PNPLA6 (Patatin-like phospholipase domain-containing protein 6) in Homo sapiens (entries 1 to 255 of 767)

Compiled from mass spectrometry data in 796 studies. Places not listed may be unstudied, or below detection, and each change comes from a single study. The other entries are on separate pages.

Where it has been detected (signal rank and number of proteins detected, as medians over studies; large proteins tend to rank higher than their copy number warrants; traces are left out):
- renal proximal tubular epithelial cells (Homo sapiens with BK polyomavirus) — no. 560 of 7500 (1 study)
- renal proximal tubular epithelial cells — no. 570 of 7500 (1 study)
- soleus muscle — no. 500 of 5800 (1 study)
- CaOV3 cells — no. 620 of 5000 (1 study)
- OECM-1 cells — no. 780 of 6700 (1 study)
- OVSAHO cells — no. 700 of 5000 (1 study)
- valve interstitial cells — no. 880 of 7600 (1 study)
- cervical squamous cell carcinoma cells — no. 840 of 6300 (1 study)
- intestine — no. 560 of 2600 (1 study)
- prefrontal cortex — no. 1000 of 8500 (1 study)
- HBLAK cells — no. 550 of 2400 (1 study)
- bladder cancer cell lines — no. 800 of 4900 (1 study)
- blood — no. 670 of 3400 (1 study)
- iris — no. 610 of 2800 (1 study)
- retinal pigment epithelium — no. 1000 of 7100 (1 study)
- kidney tubular epithelial cells — no. 1200 of 9200 (1 study)
- HFFF2 cells — no. 1000 of 6700 (1 study)
- fibroblasts (Homo sapiens with Murine respirovirus) — no. 1100 of 7300 (1 study)
- anterior lens capsule — no. 940 of 5500 (1 study)
- infected red blood cells (Plasmodium falciparum with Homo sapiens) — no. 590 of 1900 (1 study)
- MRC-5 cells — no. 1000 of 5900 (1 study)
- MRC-5 cells (Homo sapiens with Simian adenovirus Y25 with Severe acute respiratory syndrome coronavirus 2) — no. 1100 of 5900 (1 study)
- NCI-H838 cells — no. 790 of 3100 (1 study)
- D283 Med cells — no. 1400 of 9600 (1 study)
- pancreatic cancer cells — no. 1100 of 6300 (3 studies, 470 to 1800)
- hepatic stellate cells — no. 1100 of 6400 (1 study)
- IGROV1 cells — no. 1000 of 5200 (1 study)
- N/TERT-1 keratinocytes — no. 1200 of 6900 (1 study)
- Hs 578T cells — no. 1100 of 5800 (1 study)
- PC-3 cells — no. 1200 of 6400 (9 studies, middle half 900 to 2500)
- astrocytes (Homo sapiens with Severe acute respiratory syndrome coronavirus 2) — no. 1100 of 5600 (1 study)
- kidney cortex — no. 1200 of 6200 (1 study)
- kidney tubulointerstitium — no. 1300 of 6800 (1 study)
- astrocytes (Homo sapiens with Human immunodeficiency virus 1 with Severe acute respiratory syndrome coronavirus 2) — no. 1200 of 5600 (1 study)
- urothelial cells — no. 1400 of 7500 (1 study)
- mesangial cells — no. 1300 of 6800 (1 study)
- urothelial cells (Homo sapiens with BK polyomavirus) — no. 1400 of 7500 (1 study)
- CA1 region of hippocampus — no. 1200 of 5300 (1 study)
- glioblastoma tumor — no. 900 of 3100 (1 study)
- bone marrow stromal stem cells — no. 980 of 3700 (1 study)
- liver sinusoidal endothelial cells — no. 1400 of 6800 (1 study)
- liver spheroids — no. 1300 of 5900 (1 study)
- bone marrow-derived mesenchymal stromal cells — no. 440 of 650 (1 study)
- OV231 cells — no. 1500 of 7200 (1 study)
- TT cells — no. 1600 of 8100 (1 study)
- TIG-3 cells — no. 1400 of 6700 (1 study)
- Tig120 fibroblasts — no. 1000 of 3500 (1 study)
- NCI-H929 cells — no. 1600 of 8500 (1 study)
- proximal tubular epithelial cells — no. 1400 of 6400 (1 study)
- perirhinal cortex — no. 1300 of 4900 (1 study)
- bile duct — no. 1200 of 4600 (1 study)
- organotypic epidermis — no. 1500 of 6700 (1 study)
- THP-1 macrophages (Homo sapiens with Vaccinia virus) — no. 1600 of 7200 (1 study)
- endothelial cells — no. 1200 of 4300 (1 study)
- mature monocyte-derived dendritic cells (Homo sapiens with human herpesvirus 2) — no. 1200 of 3800 (1 study)
- kidney tubules — no. 1300 of 5000 (1 study)
- trigeminal ganglion — no. 910 of 2300 (1 study)
- monocyte-derived mature dendritic cells (Homo sapiens with Human alphaherpesvirus 1) — no. 1200 of 3900 (1 study)
- iPSC-derived astrocytes — no. 1600 of 6800 (4 studies, 1400 to 3400)
- sperm — no. 1400 of 5000 (5 studies, 930 to 2600)
- LM2 cells — no. 1700 of 7400 (1 study)
- glioblastoma cells — no. 1700 of 7200 (3 studies, 1400 to 2100)
- A549-hACE2 cells — no. 1600 of 6700 (1 study)
- macrophages — no. 1200 of 3600 (2 studies, 840 to 1600)
- 1BR3-hTERT cells — no. 1700 of 7400 (1 study)
- monocyte-derived mature dendritic cells (Homo sapiens with Human alphaherpesvirus 2) — no. 1300 of 3900 (1 study)
- entorhinal cortex — no. 1400 of 4800 (1 study)
- UPMM2 cells — no. 1100 of 3000 (1 study)
- PSN1 cells — no. 1900 of 8900 (1 study)
- MNT-1 cells — no. 1600 of 5800 (2 studies, 1300 to 1800)
- A549-hACE2 cells (Homo sapiens with Severe acute respiratory syndrome coronavirus 2) — no. 1700 of 6700 (1 study)
- ES-2 cells — no. 1400 of 4800 (1 study)
- pancreatic neuroendocrine neoplasm — no. 1700 of 7000 (1 study)
- monocyte-derived mature dendritic cells — no. 1300 of 3900 (1 study)
- LS180 cells — no. 2200 of 11000 (1 study)
- U-87 MG cells — no. 1500 of 5200 (4 studies, 730 to 2100)
- pleura — no. 1600 of 5500 (1 study)
- mature monocyte-derived dendritic cells (Homo sapiens with human herpesvirus 1) — no. 1300 of 3800 (1 study)
- intestinal epithelial cell monolayers — no. 1600 of 5500 (1 study)
- SK-MEL-28 cells — no. 1800 of 7000 (2 studies, 1600 to 2000)
- left ventricle myocardium — no. 1100 of 2700 (1 study)
- adrenal gland — no. 1800 of 6900 (2 studies, 1700 to 1900)
- mature monocyte-derived dendritic cells — no. 1300 of 3800 (1 study)
- myospheres — no. 1100 of 2500 (1 study)
- HFF-1 cells — no. 1600 of 5400 (3 studies, 1600 to 2700)
- monocyte-derived macrophages — no. 1400 of 4300 (9 studies, middle half 1100 to 1700)
- K029A cells — no. 1800 of 6600 (1 study)
- endothelial colony forming cells — no. 2000 of 8300 (1 study)
- myoblasts (Homo sapiens with Zika virus) — no. 1300 of 3300 (1 study)
- myoblasts — no. 1300 of 3400 (1 study)
- peripheral blood mononuclear cells — no. 1800 of 6100 (4 studies, 1400 to 4000)
- HFFF-TERT fibroblasts (Homo sapiens with human cytomegalovirus) — no. 1700 of 5800 (1 study)
- dermal lymphatic endothelial cells — no. 1600 of 4600 (1 study)
- PEO1 cells — no. 1800 of 6300 (1 study)
- intermediate monocytes — no. 1500 of 4100 (1 study)
- B cells — no. 1600 of 4900 (2 studies, 1200 to 2000)
- placenta barrier model — no. 1900 of 7000 (1 study)
- HCCLM3 cells — no. 1800 of 5800 (1 study)
- SNU-423 cells — no. 1900 of 6600 (1 study)
- bronchoalveolar lavage fluid — no. 1600 of 4600 (1 study)
- NCI-H2030 cells — no. 1800 of 5600 (2 studies, 1700 to 1800)
- BJ fibroblasts — no. 1200 of 2500 (1 study)
- kidney — no. 1500 of 4200 (4 studies, 1200 to 2100)
- dentate gyrus — no. 1600 of 4900 (1 study)
- pericytes — no. 1900 of 6500 (1 study)
- cultured cancer cells — no. 2200 of 8300 (1 study)
- bone marrow mesenchymal stem cells — no. 1800 of 5500 (2 studies, 1700 to 1800)
- blood outgrowth endothelial cells — no. 2200 of 8300 (1 study)
- cancer-associated fibroblasts — no. 2000 of 6700 (2 studies, 1600 to 2400)
- EA.hy926 cells — no. 2200 of 7900 (2 studies, 1400 to 2900)
- skin tumor — no. 2000 of 6500 (1 study)
- LM3 cells — no. 1800 of 5300 (1 study)
- low-grade serous ovarian cancer cells — no. 1400 of 3400 (1 study)
- UPMM3 cells — no. 1400 of 3200 (1 study)
- ovarian clear cell carcinoma cells — no. 1900 of 6100 (1 study)
- osteoblasts — no. 2100 of 7100 (1 study)
- astrocytes — no. 1700 of 4800 (2 studies, 1000 to 2400)
- iPSC-derived endothelial cells — no. 2000 of 6700 (1 study)
- bronchial epithelial cells — no. 1800 of 5500 (1 study)
- colorectal cancer organoids — no. 2000 of 6200 (3 studies, 1800 to 4200)
- monocyte-derived dendritic cells — no. 1200 of 2100 (1 study)
- brain — no. 1700 of 4700 (5 studies, 1100 to 2300)
- hepatocytes — no. 1700 of 4500 (5 studies, 1300 to 2600)
- JJN-3 cells — no. 2300 of 8400 (1 study)
- jejunal enterocytes — no. 2000 of 6200 (1 study)
- THP-1 macrophages — no. 1800 of 5200 (6 studies, 1600 to 2800)
- ARPE-19 cells — no. 2100 of 6600 (2 studies, 1300 to 2800)
- RC-K8 cells — no. 2200 of 7800 (1 study)
- monocytes (Homo sapiens with Zika virus) — no. 1400 of 2800 (1 study)
- CD4+ T cells — no. 2300 of 7700 (2 studies, 1700 to 2800)
- HMC3 cells — no. 2300 of 8100 (2 studies, 1800 to 2800)
- RPE1 cells — no. 1700 of 4600 (3 studies, 1300 to 1900)
- metastatic pancreatic ductal adenocarcinoma tumor — no. 2100 of 7000 (1 study)
- SK-OV-3 cells — no. 1800 of 4800 (3 studies, 820 to 1800)
- glioblastoma stem cells — no. 1300 of 2500 (1 study)
- fibroblasts — no. 2100 of 6800 (5 studies, 1100 to 3100)
- exocrine pancreas parenchyma — no. 2000 of 5900 (1 study)
- HFFF2 cells (Homo sapiens with Human betaherpesvirus 5) — no. 2100 of 6800 (1 study)
- aortic smooth muscle cells — no. 1900 of 5300 (1 study)
- white matter — no. 1900 of 5200 (2 studies, 1600 to 2200)
- iPSC-derived cardiomyocytes — no. 2100 of 6500 (3 studies, 2100 to 3700)
- CD8+ CAR-T cells — no. 2100 of 6400 (1 study)
- bronchial epithelial cells (Homo sapiens with Severe acute respiratory syndrome-related coronavirus) — no. 1900 of 5400 (1 study)
- intestinal organoid monolayers (Homo sapiens with microbial community) — no. 2100 of 6300 (1 study)
- NCI-H1975 cells — no. 1900 of 5500 (2 studies, 1200 to 2700)
- acute myeloid leukemia cells — no. 1700 of 4300 (1 study)
- KURAMOCHI cells — no. 1900 of 5100 (1 study)
- synovial fibroblasts — no. 2000 of 6000 (1 study)
- enteroids — no. 2100 of 6300 (1 study)
- internal thoracic artery endothelial cells — no. 1500 of 3000 (1 study)
- bronchial epithelial cells (Homo sapiens with Severe acute respiratory syndrome coronavirus 2) — no. 2000 of 5400 (1 study)
- BT-20 cells — no. 2400 of 8100 (1 study)
- iPSC-derived macrophages — no. 1800 of 4500 (4 studies, 1700 to 3100)
- hESC-derived organoids — no. 2300 of 7200 (1 study)
- jejunal mucosa — no. 2200 of 6400 (1 study)
- blood platelets — no. 1700 of 3700 (2 studies, 1400 to 2000)
- dermal fibroblasts — no. 2100 of 5700 (9 studies, middle half 1900 to 2700)
- pericytes (Homo sapiens with Human immunodeficiency virus 1 with Severe acute respiratory syndrome coronavirus 2) — no. 2200 of 6500 (1 study)
- JHOC-5 cells — no. 2300 of 6900 (2 studies, 1600 to 3000)
- hippocampus — no. 1900 of 4700 (2 studies, 1200 to 2600)
- parietal cortex — no. 1700 of 3700 (1 study)
- NB1 cells — no. 2500 of 8300 (2 studies, 1800 to 3300)
- liver endothelial cells — no. 2600 of 8400 (1 study)
- BT40 cells — no. 1900 of 4600 (1 study)
- skeletal muscle myotubes — no. 1600 of 3400 (2 studies, 810 to 2500)
- pericytes (Homo sapiens with Severe acute respiratory syndrome coronavirus 2) — no. 2300 of 6500 (1 study)
- germinal vesicle oocytes — no. 2200 of 6000 (1 study)
- cultured breast cell line — no. 2400 of 6900 (1 study)
- A549 cells (Homo sapiens with Influenza A virus) — no. 2600 of 8600 (3 studies, 1600 to 3000)
- dermal microvascular endothelial cells — no. 2300 of 6700 (2 studies, 2100 to 2500)
- AML blasts — no. 2200 of 5800 (2 studies, 2000 to 2300)
- MDA-MB-231 cells — no. 2100 of 5200 (20 studies, middle half 1800 to 2300)
- articular chondrocytes — no. 2400 of 7200 (1 study)
- Hep3B2.1-7 cells — no. 2300 of 6600 (1 study)
- HFFF-TERT fibroblasts — no. 2400 of 6900 (2 studies, 1400 to 3300)
- brain microvascular endothelial cells — no. 2000 of 4900 (5 studies, 1800 to 2500)
- substantia nigra — no. 2000 of 5000 (2 studies, 1800 to 2300)
- occipital cortex — no. 1800 of 3800 (1 study)
- NCI-H23 cells — no. 2200 of 6100 (2 studies, 2200 to 2300)
- MDA-MB-468 cells — no. 2700 of 8800 (2 studies, 2200 to 3300)
- heart left ventricle — no. 2400 of 6800 (2 studies, 2300 to 2500)
- giant cell tumor of bone cells — no. 2400 of 7000 (1 study)
- olfactory neuroepithelial cells — no. 1600 of 2900 (1 study)
- bone marrow mesenchymal stromal cells — no. 2000 of 4800 (2 studies, 1800 to 2200)
- PC-3 and PC-3M cells — no. 1500 of 2600 (1 study)
- AsPC-1 cells — no. 2400 of 6700 (1 study)
- lung endothelial cells — no. 2700 of 8500 (1 study)
- A549 cells (Homo sapiens with Simian adenovirus Y25 with Severe acute respiratory syndrome coronavirus 2) — no. 2300 of 6400 (1 study)
- hTERT-BJ-5ta fibroblasts — no. 1400 of 2300 (1 study)
- H4 cells — no. 2100 of 5100 (1 study)
- DKFZ-BT66 cells — no. 2200 of 5700 (1 study)
- lung — no. 2200 of 5800 (5 studies, 1500 to 3300)
- HFF-1 cells (Homo sapiens with Human betaherpesvirus 5) — no. 2100 of 5100 (1 study)
- SW1990 cells — no. 2500 of 7000 (1 study)
- MEG-01 cells — no. 2500 of 7300 (2 studies, 1700 to 3300)
- testis — no. 2200 of 5700 (1 study)
- kidney endothelial cells — no. 2700 of 8500 (1 study)
- H1299 cells — no. 2500 of 7300 (3 studies, 2200 to 5000)
- temporal cortex — no. 2100 of 4800 (2 studies, 1900 to 2200)
- skin fibroblasts — no. 1900 of 4300 (8 studies, middle half 1500 to 2100)
- A2780 cells — no. 2400 of 6300 (2 studies, 980 to 3800)
- HFFF-TERT fibroblasts (Homo sapiens with Human betaherpesvirus 5) — no. 2500 of 7000 (2 studies, 1900 to 3100)
- HFFF-TERT fibroblasts (Homo sapiens with Vaccinia virus) — no. 2500 of 6900 (2 studies, 1400 to 3600)
- cardiac endothelial cells — no. 2700 of 8400 (1 study)
- 1321N1 cells — no. 3200 of 11000 (1 study)
- iPSC-derived retinal pigment epithelium — no. 2700 of 7600 (1 study)
- OKF6/TERT1 cells — no. 2000 of 4100 (1 study)
- A673 cells — no. 2400 of 5900 (2 studies, 1700 to 3100)
- iPSC-derived microglia — no. 2500 of 6700 (2 studies, 2200 to 2900)
- cerebral cortex — no. 2300 of 5500 (5 studies, 1800 to 2500)
- pancreatic islets — no. 2400 of 5800 (2 studies, 2300 to 2400)
- cholangiocytes — no. 2700 of 7500 (1 study)
- granulosa cells — no. 2100 of 4600 (3 studies, 1900 to 2200)
- temporal lobe — no. 1900 of 3800 (1 study)
- CHME3 cells — no. 1900 of 3800 (1 study)
- KYSE-270 cells — no. 2800 of 8300 (1 study)
- MFM223 and MDA-MB-231 cells — no. 2600 of 6900 (1 study)
- craniopharyngioma — no. 1900 of 3600 (1 study)
- A549 cells (Homo sapiens with Human adenovirus C serotype 5) — no. 2300 of 5600 (1 study)
- luminal progenitor cells — no. 2400 of 5800 (1 study)
- MCF10A cells — no. 2600 of 6800 (6 studies, 1800 to 3900)
- breast tumor — no. 2100 of 4600 (3 studies, 2000 to 3100)
- pancreas — no. 2500 of 6200 (3 studies, 140 to 2900)
- 22Rv1 cells — no. 2400 of 5600 (6 studies, 1000 to 3100)
- synovial membrane — no. 2600 of 7000 (1 study)
- HT-1080 cells — no. 2900 of 8200 (3 studies, 2500 to 3500)
- pancreatic β-like cell spheroids — no. 1600 of 2400 (1 study)
- embryonic stem cells — no. 2700 of 7100 (6 studies, 1900 to 4100)
- iPSC-derived cardioids — no. 2200 of 4600 (1 study)
- HMy2.C1R cells — no. 2800 of 7700 (1 study)
- monocytes — no. 1900 of 3400 (2 studies, 1500 to 2300)
- BT12 cells — no. 1600 of 2400 (1 study)
- SU.86.86 cells — no. 2900 of 7900 (1 study)
- A549-ACE2 cells (Homo sapiens with Severe acute respiratory syndrome coronavirus 2) — no. 2500 of 6000 (2 studies, 2300 to 2700)
- cultured adipocytes — no. 2500 of 6000 (1 study)
- HaCaT cells (Homo sapiens with Human alphaherpesvirus 1) — no. 2600 of 6600 (1 study)
- peripheral blood AML blasts — no. 2400 of 5500 (1 study)
- KM12C cells — no. 2700 of 6800 (1 study)
- T24 cells — no. 2900 of 7700 (2 studies, 2800 to 2900)
- peripheral blood leukocytes — no. 2100 of 4100 (1 study)
- microglia — no. 2800 of 7200 (1 study)
- SCC13 cells — no. 2200 of 4400 (1 study)
- A375R cells — no. 2500 of 5600 (1 study)
- A549-ACE2 cells — no. 2600 of 6000 (2 studies, 2400 to 2700)
- Huh7 cells — no. 2900 of 7400 (9 studies, middle half 2300 to 3500)
- brown adipocytes — no. 1800 of 3100 (1 study)
- HUVEC — no. 2700 of 6500 (5 studies, 500 to 3400)
- coronary artery endothelial cells — no. 2100 of 3900 (2 studies, 2000 to 2200)
- MV4-11 cells — no. 2800 of 6700 (3 studies, 1700 to 2900)
- patient-derived tumoroids — no. 2800 of 6600 (1 study)
- SET-2 cells — no. 2600 of 5900 (1 study)
- BT-549 cells — no. 2900 of 7200 (2 studies, 2800 to 3100)
- UPMD2 cells — no. 1900 of 3200 (1 study)
- Calu-3 cells (Homo sapiens with Severe acute respiratory syndrome coronavirus 2) — no. 2900 of 7400 (3 studies, 2400 to 5100)
- induced hepatocytes — no. 2600 of 5900 (1 study)